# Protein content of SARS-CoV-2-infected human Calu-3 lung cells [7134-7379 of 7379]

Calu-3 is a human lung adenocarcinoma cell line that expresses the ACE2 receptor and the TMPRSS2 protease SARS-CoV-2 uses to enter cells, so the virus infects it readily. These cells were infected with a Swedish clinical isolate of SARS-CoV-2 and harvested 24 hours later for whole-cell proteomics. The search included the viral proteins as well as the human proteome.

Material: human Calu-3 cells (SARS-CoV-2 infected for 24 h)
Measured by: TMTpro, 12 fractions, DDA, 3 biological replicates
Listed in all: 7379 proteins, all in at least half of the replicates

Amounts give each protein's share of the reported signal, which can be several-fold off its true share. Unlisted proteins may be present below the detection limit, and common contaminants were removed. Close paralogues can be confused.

Gene,Protein id,Share (ppm)
PCDHGB6,Q9Y5F9,0.59
FBXL6,Q8N531,0.59
TEPSIN,Q96N21,0.58
LRIG1,Q96JA1,0.58
SYNE4,Q8N205,0.58
HYI,Q5T013,0.57
STK25,O00506,0.57
ALS2,Q96Q42,0.57
PTPRH,Q9HD43,0.57
DISC1,Q9NRI5,0.56
CHST12,Q9NRB3,0.56
ZMAT5,Q9UDW3,0.56
ZSWIM8,A7E2V4,0.55
OTUD7A,Q8TE49,0.55
SLC25A33,Q9BSK2,0.55
MCL1,Q07820,0.55
ZNF174,Q15697,0.55
DCUN1D2,Q6PH85,0.55
ALDH3B1,P43353,0.55
NTN4,Q9HB63,0.55
MIS18A,Q9NYP9,0.55
CEP78,Q5JTW2,0.54
FGFR4,P22455,0.54
MECOM,Q03112,0.54
CDC42EP3,Q9UKI2,0.53
STON2,Q8WXE9,0.53
SEMA5A,Q13591,0.53
HAUS2,Q9NVX0,0.53
SNX19,Q92543,0.53
CARD10,Q9BWT7,0.53
KIF13A,Q9H1H9,0.53
AXIN1,O15169,0.53
SHROOM4,Q9ULL8,0.52
KDM5C,P41229,0.52
ZER1,Q7Z7L7,0.52
PEAK1,Q9H792,0.52
KIF2B,Q8N4N8,0.52
PSEN2,P49810,0.52
NPHP3,Q7Z494,0.52
GNAO1,P09471,0.51
FURIN,P09958,0.51
INSR,P06213,0.51
POLG2,Q9UHN1,0.51
RFTN1,Q14699,0.51
CNOT8,Q9UFF9,0.51
SEPHS2,Q99611,0.5
UBL3,O95164,0.5
HEXIM2,Q96MH2,0.5
ZNF316,A6NFI3,0.5
ITM2C,Q9NQX7,0.5
RGPD1,P0DJD0,0.5
SLC2A2,P11168,0.49
FMNL3,Q8IVF7,0.49
YY1AP1,Q9H869,0.49
SH3BP5,O60239,0.49
TRAF6,Q9Y4K3,0.49
PMM1,Q92871,0.49
POT1,Q9NUX5,0.48
HLA-F,P30511,0.48
ATF6,P18850,0.48
FPGT,O14772,0.48
CLSPN,Q9HAW4,0.47
IFT52,Q9Y366,0.47
LDHD,Q86WU2,0.47
LAGE3,Q14657,0.47
CCDC57,Q2TAC2,0.47
TMEM106C,Q9BVX2,0.46
RND3,P61587,0.46
ICA1,Q05084,0.46
RILP,Q96NA2,0.46
TOP1MT,Q969P6,0.46
SKI,P12755,0.46
LENG9,Q96B70,0.45
ZNF141,Q15928,0.45
SZT2,Q5T011,0.45
HCFC2,Q9Y5Z7,0.45
FHL1,Q13642,0.44
DTWD2,Q8NBA8,0.44
MUTYH,Q9UIF7,0.44
NCALD,P61601,0.44
TMEM132A,Q24JP5,0.44
DISP2,A7MBM2,0.43
TMEM143,Q96AN5,0.43
KRCC1,Q9NPI7,0.43
MED11,Q9P086,0.43
IQCJ-SCHIP1,B3KU38,0.43
TAB3,Q8N5C8,0.43
SIRT6,Q8N6T7,0.42
FUOM,A2VDF0,0.42
ATP1A2,P50993,0.42
TICRR,Q7Z2Z1,0.42
CDK10,Q15131,0.42
MGAT4A,Q9UM21,0.41
SLC50A1,Q9BRV3,0.41
DES,P17661,0.41
PNPLA4,P41247,0.41
JMY,Q8N9B5,0.4
SECISBP2L,Q93073,0.4
GLTPD2,A6NH11,0.4
LGALS7,P47929,0.39
SAC3D1,A6NKF1,0.39
NARF,Q9UHQ1,0.39
UBL7,Q96S82,0.39
PPP3CB,P16298,0.39
E4F1,Q66K89,0.39
ZNF503,Q96F45,0.38
HES1,Q14469,0.38
SLC4A8,Q2Y0W8,0.38
TMCC1,O94876,0.38
ELL2,O00472,0.37
ATG101,Q9BSB4,0.37
MYL3,P08590,0.37
KIAA0930,Q6ICG6,0.36
ZNF816,Q0VGE8,0.36
UXT,Q9UBK9,0.36
DBNDD1,Q9H9R9,0.35
MBD6,Q96DN6,0.35
RAB11FIP2,Q7L804,0.35
CLK4,Q9HAZ1,0.35
CSNK1G2,P78368,0.35
ICE1,Q9Y2F5,0.34
ATL1,Q8WXF7,0.34
GSTA1,P08263,0.34
SPHK2,Q9NRA0,0.33
STYK1,Q6J9G0,0.32
CRTC3,Q6UUV7,0.32
PCSK5,Q92824,0.32
PRKAB2,O43741,0.31
PDE3B,Q13370,0.31
KCTD2,Q14681,0.31
KATNIP,O60303,0.3
CPQ,Q9Y646,0.3
ANKIB1,Q9P2G1,0.3
SECISBP2,Q96T21,0.3
MGAM2,Q2M2H8,0.29
ARHGEF35,A5YM69,0.29
RNF138,Q8WVD3,0.29
GPN2,Q9H9Y4,0.29
CDC6,Q99741,0.29
CCDC174,Q6PII3,0.29
EEF1A1P5,Q5VTE0,0.28
TAGLN3,Q9UI15,0.28
GATM,P50440,0.28
BRAF,P15056,0.28
MCM8,Q9UJA3,0.28
DCLRE1A,Q6PJP8,0.28
PBX2,P40425,0.27
PHLPP1,O60346,0.27
MTCL3,Q5TF21,0.27
GPSM1,Q86YR5,0.27
TARS3,A2RTX5,0.26
ZMIZ1,Q9ULJ6,0.26
UBXN8,O00124,0.26
MAF1,Q9H063,0.26
IPMK,Q8NFU5,0.26
DYNC2I2,Q96EX3,0.25
KDM5D,Q9BY66,0.25
ACTBL2,Q562R1,0.25
RPP25L,Q8N5L8,0.24
PTAR1,Q7Z6K3,0.24
RPS6KC1,Q96S38,0.24
SNAPC5,O75971,0.24
SMAD1,Q15797,0.24
ADAM15,Q13444,0.23
ZNF362,Q5T0B9,0.23
EPHB3,P54753,0.23
HERPUD2,Q9BSE4,0.23
SH3TC2,Q8TF17,0.22
RTL8A,Q9BWD3,0.22
MSL3B,P0C860,0.22
SEMA4G,Q9NTN9,0.22
HEATR6,Q6AI08,0.22
CTDNEP1,O95476,0.21
HECW2,Q9P2P5,0.21
LTO1,Q8WV07,0.21
PTOV1,Q86YD1,0.21
CBFA2T2,O43439,0.21
CUEDC1,Q9NWM3,0.21
RGP1,Q92546,0.21
MAST1,Q9Y2H9,0.21
SPOP,O43791,0.21
PRTG,Q2VWP7,0.21
LATS1,O95835,0.2
PIAS2,O75928,0.2
GASK1B,Q6UWH4,0.19
MTFR2,Q6P444,0.19
CHD5,Q8TDI0,0.18
KDELR1,P24390,0.17
LEF1,Q9UJU2,0.17
UQCRFS1P1,P0C7P4,0.16
VSNL1,P62760,0.16
NCOA1,Q15788,0.16
PPP1R13B,Q96KQ4,0.16
KIF18A,Q8NI77,0.15
VPS54,Q9P1Q0,0.15
EFR3B,Q9Y2G0,0.15
PBX1,P40424,0.14
CNOT6,Q9ULM6,0.14
PCDHGA9,Q9Y5G4,0.14
MFSD6,Q6ZSS7,0.14
PARD6A,Q9NPB6,0.14
TNFRSF10A,O00220,0.14
CERS5,Q8N5B7,0.13
ACSS3,Q9H6R3,0.13
DPF1,Q92782,0.13
DDX11,Q96FC9,0.12
BCL7A,Q4VC05,0.12
UBE2E3,Q969T4,0.12
MYH11,P35749,0.12
PRDM15,P57071,0.11
TFEB,P19484,0.11
PIP5K1C,O60331,0.11
MYH4,Q9Y623,0.11
OSBP2,Q969R2,0.1
GMPR,P36959,0.1
CDIN1,Q9Y2V0,0.098
ALPI,P09923,0.097
POTEF,A5A3E0,0.097
SH3PXD2A,Q5TCZ1,0.096
PLTP,P55058,0.095
CFAP410,O43822,0.092
CA12,O43570,0.091
NXT2,Q9NPJ8,0.09
NDUFAF5,Q5TEU4,0.085
KDELR2,P33947,0.078
ARHGAP44,Q17R89,0.077
CDK8,P49336,0.076
ANKRD12,Q6UB98,0.074
KLHDC3,Q9BQ90,0.074
RFX3,P48380,0.072
ABCB4,P21439,0.071
PRSS35,Q8N3Z0,0.071
CEP290,O15078,0.066
POTEKP,Q9BYX7,0.048
RANBP17,Q9H2T7,0.046
MVB12B,Q9H7P6,0.046
PNPLA7,Q6ZV29,0.042
KAT2B,Q92831,0.041
WDR35,Q9P2L0,0.039
CAMK2B,Q13554,0.039
AK5,Q9Y6K8,0.038
ARMC5,Q96C12,0.036
ENTPD6,O75354,0.035
TFDP1,Q14186,0.032
AP3B2,Q13367,0.019
COLGALT2,Q8IYK4,0.015